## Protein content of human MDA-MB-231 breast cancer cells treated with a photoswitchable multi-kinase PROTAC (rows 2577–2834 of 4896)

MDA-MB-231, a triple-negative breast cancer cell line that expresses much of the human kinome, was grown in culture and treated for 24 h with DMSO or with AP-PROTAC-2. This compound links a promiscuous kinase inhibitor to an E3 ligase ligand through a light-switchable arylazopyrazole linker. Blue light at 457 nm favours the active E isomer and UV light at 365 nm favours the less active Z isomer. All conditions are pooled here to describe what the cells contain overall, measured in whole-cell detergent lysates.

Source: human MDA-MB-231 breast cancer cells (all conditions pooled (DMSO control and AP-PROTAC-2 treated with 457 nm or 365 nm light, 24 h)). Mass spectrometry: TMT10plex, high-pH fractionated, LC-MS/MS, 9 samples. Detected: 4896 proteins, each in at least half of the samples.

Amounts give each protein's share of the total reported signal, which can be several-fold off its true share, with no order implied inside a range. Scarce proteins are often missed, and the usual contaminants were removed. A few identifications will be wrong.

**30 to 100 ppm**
{"gene": "ABCC4", "protein id": "O15439"}
{"gene": "ACBD6", "protein id": "Q9BR61"}
{"gene": "ACP2", "protein id": "P11117"}
{"gene": "ACSF2", "protein id": "Q96CM8"}
{"gene": "AFAP1", "protein id": "Q8N556"}
{"gene": "AJUBA", "protein id": "Q96IF1"}
{"gene": "AK6", "protein id": "Q9Y3D8"}
{"gene": "ANK2", "protein id": "Q01484"}
{"gene": "ANKS1A", "protein id": "Q92625"}
{"gene": "APPL1", "protein id": "Q9UKG1"}
{"gene": "ARF5", "protein id": "P84085"}
{"gene": "ASAP2", "protein id": "O43150"}
{"gene": "ATOX1", "protein id": "O00244"}
{"gene": "ATP2C1", "protein id": "P98194"}
{"gene": "ATP5MF", "protein id": "P56134"}
{"gene": "BAG5", "protein id": "Q9UL15"}
{"gene": "BCAS2", "protein id": "O75934"}
{"gene": "BCL2L13", "protein id": "Q9BXK5"}
{"gene": "BPNT2", "protein id": "Q9NX62"}
{"gene": "BRK1", "protein id": "Q8WUW1"}
{"gene": "C19orf53", "protein id": "Q9UNZ5"}
{"gene": "C8orf33", "protein id": "Q9H7E9"}
{"gene": "CD59", "protein id": "P13987"}
{"gene": "CDC34", "protein id": "P49427"}
{"gene": "CHAF1A", "protein id": "Q13111"}
{"gene": "CHMP1B", "protein id": "Q7LBR1"}
{"gene": "CHTOP", "protein id": "Q9Y3Y2"}
{"gene": "CHUK", "protein id": "O15111"}
{"gene": "CLIC6", "protein id": "Q96NY7"}
{"gene": "COG2", "protein id": "Q14746"}
{"gene": "COG3", "protein id": "Q96JB2"}
{"gene": "COX5A", "protein id": "P20674"}
{"gene": "CPSF3", "protein id": "Q9UKF6"}
{"gene": "CRAT", "protein id": "P43155"}
{"gene": "CSRP1", "protein id": "P21291"}
{"gene": "CTBP1", "protein id": "Q13363"}
{"gene": "CTSZ", "protein id": "Q9UBR2"}
{"gene": "CTTNBP2NL", "protein id": "Q9P2B4"}
{"gene": "CYP20A1", "protein id": "Q6UW02"}
{"gene": "DAB2", "protein id": "P98082"}
{"gene": "DAPK3", "protein id": "O43293"}
{"gene": "DAZAP1", "protein id": "Q96EP5"}
{"gene": "DBT", "protein id": "P11182"}
{"gene": "DCTPP1", "protein id": "Q9H773"}
{"gene": "DCUN1D1", "protein id": "Q96GG9"}
{"gene": "DHCR24", "protein id": "Q15392"}
{"gene": "DHRS7B", "protein id": "Q6IAN0"}
{"gene": "DHX38", "protein id": "Q92620"}
{"gene": "DKC1", "protein id": "O60832"}
{"gene": "DNAJB12", "protein id": "Q9NXW2"}
{"gene": "DNPH1", "protein id": "O43598"}
{"gene": "DPYD", "protein id": "Q12882"}
{"gene": "DUSP23", "protein id": "Q9BVJ7"}
{"gene": "DUSP3", "protein id": "P51452"}
{"gene": "EARS2", "protein id": "Q5JPH6"}
{"gene": "EDC3", "protein id": "Q96F86"}
{"gene": "EIF1B", "protein id": "O60739"}
{"gene": "EIPR1", "protein id": "Q53HC9"}
{"gene": "ELP6", "protein id": "Q0PNE2"}
{"gene": "EMC10", "protein id": "Q5UCC4"}
{"gene": "ENOPH1", "protein id": "Q9UHY7"}
{"gene": "ENPP4", "protein id": "Q9Y6X5"}
{"gene": "EPS8", "protein id": "Q12929"}
{"gene": "ERGIC1", "protein id": "Q969X5"}
{"gene": "ERGIC3", "protein id": "Q9Y282"}
{"gene": "EXOC6B", "protein id": "Q9Y2D4"}
{"gene": "EXOSC3", "protein id": "Q9NQT5"}
{"gene": "FAM136A", "protein id": "Q96C01"}
{"gene": "FBL", "protein id": "P22087"}
{"gene": "FDXR", "protein id": "P22570"}
{"gene": "FKBP2", "protein id": "P26885"}
{"gene": "FKBP9/FKBP9P1", "protein id": "O95302"}
{"gene": "FTH1", "protein id": "P02794"}
{"gene": "GABARAPL2", "protein id": "P60520"}
{"gene": "GADD45GIP1", "protein id": "Q8TAE8"}
{"gene": "GAK", "protein id": "O14976"}
{"gene": "GCLM", "protein id": "P48507"}
{"gene": "GEMIN4", "protein id": "P57678"}
{"gene": "GID8", "protein id": "Q9NWU2"}
{"gene": "GLO1", "protein id": "Q04760"}
{"gene": "GLRX5", "protein id": "Q86SX6"}
{"gene": "GMPPB", "protein id": "Q9Y5P6"}
{"gene": "GMPR2", "protein id": "Q9P2T1"}
{"gene": "GNL3", "protein id": "Q9BVP2"}
{"gene": "GNPNAT1", "protein id": "Q96EK6"}
{"gene": "GOLPH3", "protein id": "Q9H4A6"}
{"gene": "GPAT3", "protein id": "Q53EU6"}
{"gene": "GSTT2B/GSTT2", "protein id": "P0CG30"}
{"gene": "H2BC3/H2BC21/H2BC17/…", "protein id": "P33778"}
{"gene": "HELLS", "protein id": "Q9NRZ9"}
{"gene": "HERC2", "protein id": "O95714"}
{"gene": "HEXA", "protein id": "P06865"}
{"gene": "HMBS", "protein id": "P08397"}
{"gene": "HMGA2", "protein id": "P52926"}
{"gene": "HOMER3", "protein id": "Q9NSC5"}
{"gene": "HOOK3", "protein id": "Q86VS8"}
{"gene": "HYPK", "protein id": "Q9NX55"}
{"gene": "IAH1", "protein id": "Q2TAA2"}
{"gene": "IFIT1", "protein id": "P09914"}
{"gene": "IFT25", "protein id": "Q9Y547"}
{"gene": "IRF2BP1", "protein id": "Q8IU81"}
{"gene": "IRF3", "protein id": "Q14653"}
{"gene": "JAK1", "protein id": "P23458"}
{"gene": "JPT2", "protein id": "Q9H910"}
{"gene": "KCTD12", "protein id": "Q96CX2"}
{"gene": "KGD4", "protein id": "P82909"}
{"gene": "LANCL2", "protein id": "Q9NS86"}
{"gene": "LEO1", "protein id": "Q8WVC0"}
{"gene": "LGMN", "protein id": "Q99538"}
{"gene": "LIG4", "protein id": "P49917"}
{"gene": "LIMD1", "protein id": "Q9UGP4"}
{"gene": "LRRFIP2", "protein id": "Q9Y608"}
{"gene": "LSM4", "protein id": "Q9Y4Z0"}
{"gene": "LTV1", "protein id": "Q96GA3"}
{"gene": "MADD", "protein id": "Q8WXG6"}
{"gene": "MANF", "protein id": "P55145"}
{"gene": "MASTL", "protein id": "Q96GX5"}
{"gene": "ME2", "protein id": "P23368"}
{"gene": "MED8", "protein id": "Q96G25"}
{"gene": "MEMO1", "protein id": "Q9Y316"}
{"gene": "MFSD10", "protein id": "Q14728"}
{"gene": "MIA2", "protein id": "Q96PC5"}
{"gene": "MICU1", "protein id": "Q9BPX6"}
{"gene": "MORF4L2", "protein id": "Q15014"}
{"gene": "MOV10", "protein id": "Q9HCE1"}
{"gene": "MRPL17", "protein id": "Q9NRX2"}
{"gene": "MRPL43", "protein id": "Q8N983"}
{"gene": "MRPL49", "protein id": "Q13405"}
{"gene": "MRPS26", "protein id": "Q9BYN8"}
{"gene": "MRPS7", "protein id": "Q9Y2R9"}
{"gene": "MTCH2", "protein id": "Q9Y6C9"}
{"gene": "MTIF2", "protein id": "P46199"}
{"gene": "MTX1", "protein id": "Q13505"}
{"gene": "NDC1", "protein id": "Q9BTX1"}
{"gene": "NDUFV1", "protein id": "P49821"}
{"gene": "NDUFV2", "protein id": "P19404"}
{"gene": "NEDD4", "protein id": "P46934"}
{"gene": "NELFA", "protein id": "Q9H3P2"}
{"gene": "NHERF2", "protein id": "Q15599"}
{"gene": "NME7", "protein id": "Q9Y5B8"}
{"gene": "NOC2L", "protein id": "Q9Y3T9"}
{"gene": "NOL10", "protein id": "Q9BSC4"}
{"gene": "NOTCH2", "protein id": "Q04721"}
{"gene": "NT5C3A", "protein id": "Q9H0P0"}
{"gene": "NTM", "protein id": "Q9P121"}
{"gene": "NUDT9", "protein id": "Q9BW91"}
{"gene": "NUP35", "protein id": "Q8NFH5"}
{"gene": "NXF1", "protein id": "Q9UBU9"}
{"gene": "OSGEP", "protein id": "Q9NPF4"}
{"gene": "OSTF1", "protein id": "Q92882"}
{"gene": "OXCT1", "protein id": "P55809"}
{"gene": "PAK4", "protein id": "O96013"}
{"gene": "PATL1", "protein id": "Q86TB9"}
{"gene": "PDP1", "protein id": "Q9P0J1"}
{"gene": "PDXDC1/PDXDC2P", "protein id": "Q6P996"}
{"gene": "PELP1", "protein id": "Q8IZL8"}
{"gene": "PEX19", "protein id": "P40855"}
{"gene": "PHF6", "protein id": "Q8IWS0"}
{"gene": "PHYHD1", "protein id": "Q5SRE7"}
{"gene": "PIGT", "protein id": "Q969N2"}
{"gene": "PKN1", "protein id": "Q16512"}
{"gene": "PLRG1", "protein id": "O43660"}
{"gene": "PLVAP", "protein id": "Q9BX97"}
{"gene": "PMPCA", "protein id": "Q10713"}
{"gene": "PMVK", "protein id": "Q15126"}
{"gene": "POGLUT3", "protein id": "Q7Z4H8"}
{"gene": "POLD3", "protein id": "Q15054"}
{"gene": "POLR1E", "protein id": "Q9GZS1"}
{"gene": "POLR2H", "protein id": "P52434"}
{"gene": "PPM1B", "protein id": "O75688"}
{"gene": "PPP1R14B", "protein id": "Q96C90"}
{"gene": "PPP2R5C", "protein id": "Q13362"}
{"gene": "PPP4R1", "protein id": "Q8TF05"}
{"gene": "PRRC2B", "protein id": "Q5JSZ5"}
{"gene": "QDPR", "protein id": "P09417"}
{"gene": "RAB23", "protein id": "Q9ULC3"}
{"gene": "RAB27A", "protein id": "P51159"}
{"gene": "RBM7", "protein id": "Q9Y580"}
{"gene": "RBPJ", "protein id": "Q06330"}
{"gene": "RETREG3", "protein id": "Q86VR2"}
{"gene": "RIOX1", "protein id": "Q9H6W3"}
{"gene": "RNF14", "protein id": "Q9UBS8"}
{"gene": "RNPS1", "protein id": "Q15287"}
{"gene": "RPS6KA3", "protein id": "P51812"}
{"gene": "RPS6KA5", "protein id": "O75582"}
{"gene": "RSRC2", "protein id": "Q7L4I2"}
{"gene": "RTN1", "protein id": "Q16799"}
{"gene": "SACS", "protein id": "Q9NZJ4"}
{"gene": "SAMD9", "protein id": "Q5K651"}
{"gene": "SAMM50", "protein id": "Q9Y512"}
{"gene": "SCIN", "protein id": "Q9Y6U3"}
{"gene": "SDC4", "protein id": "P31431"}
{"gene": "SEC14L2", "protein id": "O76054"}
{"gene": "SH3RF1", "protein id": "Q7Z6J0"}
{"gene": "SHC1", "protein id": "P29353"}
{"gene": "SHCBP1", "protein id": "Q8NEM2"}
{"gene": "SLC20A1", "protein id": "Q8WUM9"}
{"gene": "SLC2A3/SLC2A14", "protein id": "P11169"}
{"gene": "SLC44A2", "protein id": "Q8IWA5"}
{"gene": "SMG1", "protein id": "Q96Q15"}
{"gene": "SMG8", "protein id": "Q8ND04"}
{"gene": "SNRNP40", "protein id": "Q96DI7"}
{"gene": "SNRPD3", "protein id": "P62318"}
{"gene": "SNX27", "protein id": "Q96L92"}
{"gene": "SPECC1", "protein id": "Q5M775"}
{"gene": "SPRY4", "protein id": "Q9C004"}
{"gene": "SREK1", "protein id": "Q8WXA9"}
{"gene": "SSU72", "protein id": "Q9NP77"}
{"gene": "STX4", "protein id": "Q12846"}
{"gene": "STX8", "protein id": "Q9UNK0"}
{"gene": "STXBP1", "protein id": "P61764"}
{"gene": "SUPT4H1", "protein id": "P63272"}
{"gene": "SYNJ2BP", "protein id": "P57105"}
{"gene": "TAGLN", "protein id": "Q01995"}
{"gene": "TAOK1", "protein id": "Q7L7X3"}
{"gene": "TBC1D13", "protein id": "Q9NVG8"}
{"gene": "THOC3", "protein id": "Q96J01"}
{"gene": "THYN1", "protein id": "Q9P016"}
{"gene": "TMCO1", "protein id": "Q9UM00"}
{"gene": "TMX3", "protein id": "Q96JJ7"}
{"gene": "TOMM5", "protein id": "Q8N4H5"}
{"gene": "TOP2B", "protein id": "Q02880"}
{"gene": "TRIP6", "protein id": "Q15654"}
{"gene": "TTN", "protein id": "Q8WZ42"}
{"gene": "TUT4", "protein id": "Q5TAX3"}
{"gene": "TVP23B/TVP23C", "protein id": "Q9NYZ1"}
{"gene": "UBE4B", "protein id": "O95155"}
{"gene": "UBL4A", "protein id": "P11441"}
{"gene": "UBL5", "protein id": "Q9BZL1"}
{"gene": "UBR7", "protein id": "Q8N806"}
{"gene": "UBXN7", "protein id": "O94888"}
{"gene": "UCHL5", "protein id": "Q9Y5K5"}
{"gene": "UEVLD", "protein id": "Q8IX04"}
{"gene": "UFC1", "protein id": "Q9Y3C8"}
{"gene": "UFM1", "protein id": "P61960"}
{"gene": "VAMP2", "protein id": "P63027"}
{"gene": "VAMP8", "protein id": "Q9BV40"}
{"gene": "VIPAS39", "protein id": "Q9H9C1"}
{"gene": "VKORC1", "protein id": "Q9BQB6"}
{"gene": "VPS13C", "protein id": "Q709C8"}
{"gene": "VPS18", "protein id": "Q9P253"}
{"gene": "VPS33A", "protein id": "Q96AX1"}
{"gene": "VPS36", "protein id": "Q86VN1"}
{"gene": "WARS2", "protein id": "Q9UGM6"}
{"gene": "WASH3P/WASH2P", "protein id": "C4AMC7"}
{"gene": "WDR33", "protein id": "Q9C0J8"}
{"gene": "WDR48", "protein id": "Q8TAF3"}
{"gene": "WDR77", "protein id": "Q9BQA1"}
{"gene": "WIPF1", "protein id": "O43516"}
{"gene": "WTAP", "protein id": "Q15007"}
{"gene": "XRCC1", "protein id": "P18887"}
{"gene": "ZC3H13", "protein id": "Q5T200"}
{"gene": "ZC3H7A", "protein id": "Q8IWR0"}
{"gene": "ZC3HC1", "protein id": "Q86WB0"}
{"gene": "ZFC3H1", "protein id": "O60293"}
{"gene": "ZFP91", "protein id": "Q96JP5"}
{"gene": "ZMYND8", "protein id": "Q9ULU4"}
{"gene": "ZWILCH", "protein id": "Q9H900"}